== Staphylococcus aureus proteins enriched by nitroimidazole probe ABP3 at 2 µM versus DMSO ==

ABP3 is an alkyne-tagged activity-based probe modelled on indolin-2-one nitroimidazole antibiotics. It was applied to live Staphylococcus aureus. After lysis, covalently labelled proteins were clicked to biotin, enriched on avidin beads and compared with the same procedure applied to DMSO-treated cells.

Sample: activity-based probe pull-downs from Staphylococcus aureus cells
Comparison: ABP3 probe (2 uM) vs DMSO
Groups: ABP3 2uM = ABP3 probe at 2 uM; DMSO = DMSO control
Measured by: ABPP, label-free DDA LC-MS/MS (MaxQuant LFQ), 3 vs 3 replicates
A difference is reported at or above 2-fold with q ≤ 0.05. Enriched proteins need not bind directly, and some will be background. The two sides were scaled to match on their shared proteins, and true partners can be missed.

Of 918 proteins tested, 7 were enriched.

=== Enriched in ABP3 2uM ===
Symbol	Description	Fold
SAOUHSC_02778	Uncharacterized oxidoreductase SAOUHSC_02778	14×
SAOUHSC_02912	3-dmu-9_3-mt domain-containing protein	4.1×
SAOUHSC_03021	DNA-directed RNA polymerase subunit delta	3.8×
sbi	Immunoglobulin-binding protein Sbi	2.8×
tpx	Thiol peroxidase	2.2×
hly	Alpha-hemolysin	2.1×

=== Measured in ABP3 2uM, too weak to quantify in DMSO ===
Gene	Name	Replicates detected
SAOUHSC_01427	Probable CtpA-like serine protease	3/3

Enrichment is modest apart from the oxidoreductase SAOUHSC_02778, which is about 14-fold above background. Other hits include SAOUHSC_02912, RNA polymerase subunit delta, Sbi, thiol peroxidase and alpha-hemolysin.